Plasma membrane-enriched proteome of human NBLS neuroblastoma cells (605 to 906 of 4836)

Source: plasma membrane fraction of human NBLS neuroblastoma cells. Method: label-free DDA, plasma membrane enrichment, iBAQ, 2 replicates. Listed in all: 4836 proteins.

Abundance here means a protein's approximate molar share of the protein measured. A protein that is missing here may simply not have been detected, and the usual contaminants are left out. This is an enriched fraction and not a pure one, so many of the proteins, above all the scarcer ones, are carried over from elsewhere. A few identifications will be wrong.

ILVBL (2-hydroxyacyl-CoA lyase 2): 300 ppm; C1QBP (Complement component 1 Q subcomponent-binding protein, mitochondrial): 300 ppm; EEF1D (Elongation factor 1-delta): 290 ppm; NPY (Pro-neuropeptide Y): 290 ppm; IGF2R (Cation-independent mannose-6-phosphate receptor): 290 ppm; AP2A1 (AP-2 complex subunit alpha-1): 290 ppm; RPS17 (Small ribosomal subunit protein eS17): 290 ppm; GFRA3 (GDNF family receptor alpha-3): 290 ppm; ATP6V1D (V-type proton ATPase subunit D): 290 ppm; RAB13 (Ras-related protein Rab-13): 290 ppm; PTPRN (Receptor-type tyrosine-protein phosphatase-like N): 290 ppm; SKP1 (S-phase kinase-associated protein 1): 290 ppm; PAFAH1B3 (Platelet-activating factor acetylhydrolase IB subunit alpha1): 290 ppm; B3GAT3 (Galactosylgalactosylxylosylprotein 3-beta-glucuronosyltransferase 3): 290 ppm; AP2M1 (AP-2 complex subunit mu): 280 ppm; ERH (Enhancer of rudimentary homolog): 280 ppm.
DNAJA1 (DnaJ homolog subfamily A member 1): 280 ppm; HPRT1 (Hypoxanthine-guanine phosphoribosyltransferase): 280 ppm; TMEM43 (Transmembrane protein 43): 280 ppm; CNP (2',3'-cyclic-nucleotide 3'-phosphodiesterase): 280 ppm; TXNDC5 (Thioredoxin domain-containing protein 5): 280 ppm; ARF4 (ADP-ribosylation factor 4): 280 ppm; RPS10/RPS10P5 (Small ribosomal subunit protein eS10): 280 ppm; SRP9 (Signal recognition particle 9 kDa protein): 280 ppm; ARL8A (ADP-ribosylation factor-like protein 8A): 280 ppm; ERGIC1 (Endoplasmic reticulum-Golgi intermediate compartment protein 1): 280 ppm; MAPRE1 (Microtubule-associated protein RP/EB family member 1): 280 ppm; RAB8A (Ras-related protein Rab-8A): 270 ppm; ATL2 (Atlastin-2): 270 ppm; ARF1/ARF3 (ADP-ribosylation factor 1): 270 ppm; RHBDD2 (Rhomboid domain-containing protein 2): 270 ppm; YIF1B (Protein YIF1B): 270 ppm.
TRIM28 (Transcription intermediary factor 1-beta): 270 ppm; TMEM109 (Voltage-gated monoatomic cation channel TMEM109): 270 ppm; CDC42SE1 (CDC42 small effector protein 1): 270 ppm; SLC39A9 (Zinc transporter ZIP9): 270 ppm; OPRM1 (Mu-type opioid receptor): 270 ppm; ACAT2 (Acetyl-CoA acetyltransferase, cytosolic): 270 ppm; AGPS (Alkyldihydroxyacetonephosphate synthase, peroxisomal): 270 ppm; SFXN1 (Sideroflexin-1): 270 ppm; RPS3 (Small ribosomal subunit protein uS3): 270 ppm; EZR (Ezrin): 270 ppm; PALM3 (Paralemmin-3): 270 ppm; CD200 (OX-2 membrane glycoprotein): 270 ppm; PRDX5 (Peroxiredoxin-5, mitochondrial): 270 ppm; TOMM70 (Mitochondrial import receptor subunit TOM70): 270 ppm; HSBP1 (Heat shock factor-binding protein 1): 270 ppm; FKBP8 (Peptidyl-prolyl cis-trans isomerase FKBP8): 270 ppm.
UBE2M (NEDD8-conjugating enzyme Ubc12): 270 ppm; APH1A (Gamma-secretase subunit APH-1A): 260 ppm; ITGB5 (Integrin beta-5): 260 ppm; MAN1A1 (Mannosyl-oligosaccharide 1,2-alpha-mannosidase IA): 260 ppm; DDC (Aromatic-L-amino-acid decarboxylase): 260 ppm; STX4 (Syntaxin-4): 260 ppm; ANXA5 (Annexin A5): 260 ppm; VMP1 (Vacuole membrane protein 1): 260 ppm; CUTA (Protein CutA): 260 ppm; MDH2 (Malate dehydrogenase, mitochondrial): 260 ppm; SH3BGRL3 (SH3 domain-binding glutamic acid-rich-like protein 3): 260 ppm; UBE2I (SUMO-conjugating enzyme UBC9): 260 ppm; ITGA2 (Integrin alpha-2): 260 ppm; MGST3 (Glutathione S-transferase 3, mitochondrial): 260 ppm; QDPR (Dihydropteridine reductase): 260 ppm; VPS45 (Vacuolar protein sorting-associated protein 45): 260 ppm.
H1-10 (Histone H1.10): 260 ppm; PRSS12 (Neurotrypsin): 250 ppm; RPS23 (Small ribosomal subunit protein uS12): 250 ppm; PRPH (Peripherin): 250 ppm; PA2G4 (Proliferation-associated protein 2G4): 250 ppm; MTDH (Protein LYRIC): 250 ppm; DYNC1I2 (Cytoplasmic dynein 1 intermediate chain 2): 250 ppm; ATP6V1C1 (V-type proton ATPase subunit C 1): 250 ppm; GABARAPL2 (Gamma-aminobutyric acid receptor-associated protein-like 2): 250 ppm; ATIC (Bifunctional purine biosynthesis protein ATIC): 250 ppm; SLC39A6 (Zinc transporter ZIP6): 250 ppm; GPC6 (Glypican-6): 250 ppm; JPT1 (Jupiter microtubule associated homolog 1): 250 ppm; TBCB (Tubulin-folding cofactor B): 250 ppm; RPS3A (Small ribosomal subunit protein eS1): 250 ppm; ATL1 (Atlastin-1): 250 ppm.
ARPC2 (Actin-related protein 2/3 complex subunit 2): 250 ppm; CLCN7 (H(+)/Cl(-) exchange transporter 7): 250 ppm; RAP2C (Ras-related protein Rap-2c): 250 ppm; FERMT2 (Fermitin family homolog 2): 250 ppm; DDX39B (Spliceosome RNA helicase DDX39B): 240 ppm; CNPY3 (Protein canopy homolog 3): 240 ppm; NARS1 (Asparagine--tRNA ligase, cytoplasmic): 240 ppm; HSPA4 (Heat shock 70 kDa protein 4): 240 ppm; EEF1G (Elongation factor 1-gamma): 240 ppm; UQCRC1 (Cytochrome b-c1 complex subunit 1, mitochondrial): 240 ppm; SSB (Lupus La protein): 240 ppm; ADGRL2 (Adhesion G protein-coupled receptor L2): 240 ppm; GPRIN1 (G protein-regulated inducer of neurite outgrowth 1): 240 ppm; GNG10 (Guanine nucleotide-binding protein G(I)/G(S)/G(O) subunit gamma-10): 240 ppm; SACM1L (Phosphatidylinositol-3-phosphatase SAC1): 240 ppm; STOML2 (Stomatin-like protein 2, mitochondrial): 240 ppm.
SLC4A7 (Sodium bicarbonate cotransporter 3): 240 ppm; SSR1 (Translocon-associated protein subunit alpha): 240 ppm; HNRNPA3 (Heterogeneous nuclear ribonucleoprotein A3): 240 ppm; VAMP7 (Vesicle-associated membrane protein 7): 240 ppm; IGSF3 (Immunoglobulin superfamily member 3): 240 ppm; ATP5PB (ATP synthase peripheral stalk subunit b, mitochondrial): 240 ppm; LMAN2 (Vesicular integral-membrane protein VIP36): 240 ppm; OTUB1 (Ubiquitin thioesterase OTUB1): 240 ppm; CRMP1 (Dihydropyrimidinase-related protein 1): 240 ppm; CSNK2B (Casein kinase II subunit beta): 240 ppm; MESD (LRP chaperone MESD): 240 ppm; COX6B1 (Cytochrome c oxidase subunit 6B1): 240 ppm; PRAF2 (PRA1 family protein 2): 240 ppm; FKBP4 (Peptidyl-prolyl cis-trans isomerase FKBP4): 240 ppm; SLC39A10 (Zinc transporter ZIP10): 240 ppm; STX2 (Syntaxin-2): 240 ppm.
PTMS (Parathymosin): 230 ppm; SEZ6L2 (Seizure 6-like protein 2): 230 ppm; STX1B (Syntaxin-1B): 230 ppm; SLC12A2 (Solute carrier family 12 member 2): 230 ppm; RPS25 (Small ribosomal subunit protein eS25): 230 ppm; PLXNA2 (Plexin-A2): 230 ppm; DCTN2 (Dynactin subunit 2): 230 ppm; SLC30A1 (Proton-coupled zinc antiporter SLC30A1): 230 ppm; SRC (Proto-oncogene tyrosine-protein kinase Src): 230 ppm; TPD52L2 (Tumor protein D54): 230 ppm; HNRNPU (Heterogeneous nuclear ribonucleoprotein U): 230 ppm; HNRNPM (Heterogeneous nuclear ribonucleoprotein M): 230 ppm; FNDC3A (Fibronectin type-III domain-containing protein 3A): 220 ppm; DYNC1H1 (Cytoplasmic dynein 1 heavy chain 1): 220 ppm; PRKCA (Protein kinase C alpha type): 220 ppm; TMEM119 (Transmembrane protein 119): 220 ppm.
UBA1 (Ubiquitin-like modifier-activating enzyme 1): 220 ppm; CLIC1 (Chloride intracellular channel protein 1): 220 ppm; PSMA7 (Proteasome subunit alpha type-7): 220 ppm; NNT (NAD(P) transhydrogenase, mitochondrial): 220 ppm; RPL26 (Large ribosomal subunit protein uL24): 220 ppm; COX6A1 (Cytochrome c oxidase subunit 6A1, mitochondrial): 220 ppm; SLC25A11 (Mitochondrial 2-oxoglutarate/malate carrier protein): 220 ppm; NDUFS3 (NADH dehydrogenase [ubiquinone] iron-sulfur protein 3, mitochondrial): 220 ppm; SEC61A1 (Protein transport protein Sec61 subunit alpha isoform 1): 220 ppm; CLTA (Clathrin light chain A): 220 ppm; JAGN1 (Protein jagunal homolog 1): 220 ppm; CPVL (Probable serine carboxypeptidase CPVL): 220 ppm; MTPN (Myotrophin): 220 ppm; GAA (Lysosomal alpha-glucosidase): 220 ppm; QSOX2 (Sulfhydryl oxidase 2): 220 ppm; ABHD17B (Alpha/beta hydrolase domain-containing protein 17B): 220 ppm.
UNC5C (Netrin receptor UNC5C): 220 ppm; DPYSL5 (Dihydropyrimidinase-related protein 5): 220 ppm; COX20 (Cytochrome c oxidase assembly protein COX20, mitochondrial): 220 ppm; CHMP4B (Charged multivesicular body protein 4b): 220 ppm; EIF6 (Eukaryotic translation initiation factor 6): 220 ppm; RPS21 (Small ribosomal subunit protein eS21): 220 ppm; ATP5MF (ATP synthase F(0) complex subunit f, mitochondrial): 220 ppm; RPL13A (Large ribosomal subunit protein uL13): 210 ppm; COX5B (Cytochrome c oxidase subunit 5B, mitochondrial): 210 ppm; ACTR1A (Alpha-centractin): 210 ppm; LANCL1 (Glutathione S-transferase LANCL1): 210 ppm; SERINC1 (Serine incorporator 1): 210 ppm; SEPTIN9 (Septin-9): 210 ppm; UQCR10 (Cytochrome b-c1 complex subunit 9): 210 ppm; HSD17B4 (Peroxisomal multifunctional enzyme type 2): 210 ppm; TMED5 (Transmembrane emp24 domain-containing protein 5): 210 ppm.
PSMA4 (Proteasome subunit alpha type-4): 210 ppm; PPP1CB (Serine/threonine-protein phosphatase PP1-beta catalytic subunit): 210 ppm; NUDT5 (ADP-sugar pyrophosphatase): 210 ppm; TMEM222 (Transmembrane protein 222): 210 ppm; MGST2 (Microsomal glutathione S-transferase 2): 210 ppm; DYNLRB1/DYNLRB2 (Dynein light chain roadblock-type 1): 210 ppm; RPL32 (Large ribosomal subunit protein eL32): 210 ppm; SRSF7 (Serine/arginine-rich splicing factor 7): 210 ppm; SLC4A8 (Electroneutral sodium bicarbonate exchanger 1): 210 ppm; PTGFRN (Prostaglandin F2 receptor negative regulator): 210 ppm; PARP1 (Poly [ADP-ribose] polymerase 1): 210 ppm; UBE2L3/UBE2L5 (Ubiquitin-conjugating enzyme E2 L3): 210 ppm; MBOAT7 (Membrane-bound acylglycerophosphatidylinositol O-acyltransferase MBOAT7): 210 ppm; MTX2 (Metaxin-2): 200 ppm; APEX1 (DNA repair nuclease/redox regulator APEX1): 200 ppm; CNPY2 (Protein canopy homolog 2): 200 ppm.
RAB8B (Ras-related protein Rab-8B): 200 ppm; FEN1 (Flap endonuclease 1): 200 ppm; LMBRD1 (Lysosomal cobalamin transport escort protein LMBD1): 200 ppm; TUBB6 (Tubulin beta-6 chain): 200 ppm; RAB33B (Ras-related protein Rab-33B): 200 ppm; EMD (Emerin): 200 ppm; PPP2R5E (Serine/threonine-protein phosphatase 2A 56 kDa regulatory subunit epsilon isoform): 200 ppm; HM13 (Signal peptide peptidase): 200 ppm; PODXL2 (Podocalyxin-like protein 2): 200 ppm; FARSA (Phenylalanine--tRNA ligase alpha subunit): 200 ppm; RAB11B (Ras-related protein Rab-11B): 200 ppm; WDR1 (WD repeat-containing protein 1): 200 ppm; FKBP2 (Peptidyl-prolyl cis-trans isomerase FKBP2): 200 ppm; CYCS (Cytochrome c): 200 ppm; EML4 (Echinoderm microtubule-associated protein-like 4): 200 ppm; PSMB5 (Proteasome subunit beta type-5): 200 ppm.
CTSC (Dipeptidyl peptidase 1): 200 ppm; FKBP10 (Peptidyl-prolyl cis-trans isomerase FKBP10): 190 ppm; GGH (Gamma-glutamyl hydrolase): 190 ppm; RAB39A (Ras-related protein Rab-39A): 190 ppm; PACSIN3 (Protein kinase C and casein kinase substrate in neurons protein 3): 190 ppm; GIPC1 (PDZ domain-containing protein GIPC1): 190 ppm; OSBPL8 (Oxysterol-binding protein-related protein 8): 190 ppm; TMEM30A (Cell cycle control protein 50A): 190 ppm; OSTC (Oligosaccharyltransferase complex subunit OSTC): 190 ppm; CNTNAP1 (Contactin-associated protein 1): 190 ppm; DPM1 (Dolichol-phosphate mannosyltransferase subunit 1): 190 ppm; PDCD5 (Programmed cell death protein 5): 190 ppm; MYO1D (Unconventional myosin-Id): 190 ppm; HSPA9 (Stress-70 protein, mitochondrial): 190 ppm; NPC2 (NPC intracellular cholesterol transporter 2): 190 ppm; GLIPR2 (Golgi-associated plant pathogenesis-related protein 1): 190 ppm.
CYC1 (Cytochrome c1, heme protein, mitochondrial): 190 ppm; NECTIN2 (Nectin-2): 190 ppm; CTSA (Lysosomal protective protein): 190 ppm; AGTRAP (Type-1 angiotensin II receptor-associated protein): 190 ppm; SNAPIN (SNARE-associated protein Snapin): 190 ppm; SGPL1 (Sphingosine-1-phosphate lyase 1): 190 ppm; CSNK2A1/CSNK2A3 (Casein kinase II subunit alpha): 190 ppm; CPNE3 (Copine-3): 190 ppm; CAPN5 (Calpain-5): 190 ppm; CD151 (CD151 antigen): 190 ppm; AUP1 (Lipid droplet-regulating VLDL assembly factor AUP1): 180 ppm; PLXNB2 (Plexin-B2): 180 ppm; TMEM127 (Transmembrane protein 127): 180 ppm; GPX7 (Glutathione peroxidase 7): 180 ppm; BAG2 (BAG family molecular chaperone regulator 2): 180 ppm; MAGEA10 (Melanoma-associated antigen 10): 180 ppm.
CNNM3 (Metal transporter CNNM3): 180 ppm; PRDX4 (Peroxiredoxin-4): 180 ppm; HNRNPL (Heterogeneous nuclear ribonucleoprotein L): 180 ppm; TMEM237 (Transmembrane protein 237): 180 ppm; UFM1 (Ubiquitin-fold modifier 1): 180 ppm; PREB (Guanine nucleotide-exchange factor SEC12): 180 ppm; SLC7A6 (Y+L amino acid transporter 2): 180 ppm; VLDLR (Very low-density lipoprotein receptor): 180 ppm; PNP (Purine nucleoside phosphorylase): 180 ppm; ILF2 (Interleukin enhancer-binding factor 2): 180 ppm; ATP5F1C (ATP synthase F(1) complex subunit gamma, mitochondrial): 180 ppm; BOLA2 (BolA-like protein 2): 180 ppm; MAN2B1 (Lysosomal alpha-mannosidase): 180 ppm; CORO1B (Coronin-1B): 180 ppm; RPL38 (Large ribosomal subunit protein eL38): 180 ppm; CLINT1 (Clathrin interactor 1): 180 ppm.
SRSF2 (Serine/arginine-rich splicing factor 2): 180 ppm; STXBP3 (Syntaxin-binding protein 3): 180 ppm; CYRIB (CYFIP-related Rac1 interactor B): 180 ppm; PTP4A2 (Protein tyrosine phosphatase type IVA 2): 180 ppm; ARF6 (ADP-ribosylation factor 6): 180 ppm; RAB39B (Ras-related protein Rab-39B): 180 ppm; SFT2D3 (Vesicle transport protein SFT2C): 170 ppm; UQCRB (Cytochrome b-c1 complex subunit 7): 170 ppm; TP53I11 (Tumor protein p53-inducible protein 11): 170 ppm; TMEM184C (Transmembrane protein 184C): 170 ppm; ABRACL (Costars family protein ABRACL): 170 ppm; UBA52 (Ubiquitin-ribosomal protein eL40 fusion protein): 170 ppm; ISLR2 (Immunoglobulin superfamily containing leucine-rich repeat protein 2): 170 ppm; GNAZ (Guanine nucleotide-binding protein G(z) subunit alpha): 170 ppm; CD58 (Lymphocyte function-associated antigen 3): 170 ppm; ACOT7 (Cytosolic acyl coenzyme A thioester hydrolase): 170 ppm.
CCDC47 (PAT complex subunit CCDC47): 170 ppm; TBCA (Tubulin-specific chaperone A): 170 ppm; ATP2B4 (Plasma membrane calcium-transporting ATPase 4): 170 ppm; AGPAT1 (1-acyl-sn-glycerol-3-phosphate acyltransferase alpha): 170 ppm; TMEM181 (Transmembrane protein 181): 170 ppm; COLGALT1 (Procollagen galactosyltransferase 1): 170 ppm; FAM234A (Protein FAM234A): 170 ppm; MT-ATP8 (ATP synthase F(0) complex subunit 8): 170 ppm; HS2ST1 (Heparan sulfate 2-O-sulfotransferase 1): 170 ppm; CAND1 (Cullin-associated NEDD8-dissociated protein 1): 170 ppm; PLAUR (Urokinase plasminogen activator surface receptor): 170 ppm; BRI3 (Membrane protein BRI3): 170 ppm; UBE2D3/UBE2D2 (Ubiquitin-conjugating enzyme E2 D3): 170 ppm; DDRGK1 (DDRGK domain-containing protein 1): 170 ppm; KIF5B (Kinesin-1 heavy chain): 170 ppm; DNM1L (Dynamin-1-like protein): 170 ppm.
DPP7 (Dipeptidyl peptidase 2): 170 ppm; GOSR1 (Golgi SNAP receptor complex member 1): 170 ppm; DSTN (Destrin): 170 ppm; RPL27A (Large ribosomal subunit protein uL15): 170 ppm; AKAP12 (A-kinase anchor protein 12): 160 ppm; DERL2 (Derlin-2): 160 ppm; TPM1 (Tropomyosin alpha-1 chain): 160 ppm; NRAS (GTPase NRas): 160 ppm; PANX1 (Pannexin-1): 160 ppm; STT3A (Dolichyl-diphosphooligosaccharide--protein glycosyltransferase subunit STT3A): 160 ppm; CHMP6 (Charged multivesicular body protein 6): 160 ppm; TSN (Translin): 160 ppm; RAD23B (UV excision repair protein RAD23 homolog B): 160 ppm; CST3 (Cystatin-C): 160 ppm; RBM3 (RNA-binding protein 3): 160 ppm; ANK2 (Ankyrin-2): 160 ppm.
SFPQ (Splicing factor, proline- and glutamine-rich): 160 ppm; RNF150 (RING finger protein 150): 160 ppm; EMC2 (ER membrane protein complex subunit 2): 160 ppm; SEC63 (Translocation protein SEC63 homolog): 160 ppm; DDR2 (Discoidin domain-containing receptor 2): 160 ppm; SYT2 (Synaptotagmin-2): 160 ppm; CADM4 (Cell adhesion molecule 4): 160 ppm; UBXN4 (UBX domain-containing protein 4): 160 ppm; PSMB4 (Proteasome subunit beta type-4): 160 ppm; PRDX3 (Thioredoxin-dependent peroxide reductase, mitochondrial): 160 ppm; VPS35 (Vacuolar protein sorting-associated protein 35): 160 ppm; CNNM4 (Metal transporter CNNM4): 160 ppm; PFDN4 (Prefoldin subunit 4): 160 ppm; NONO (Non-POU domain-containing octamer-binding protein): 160 ppm.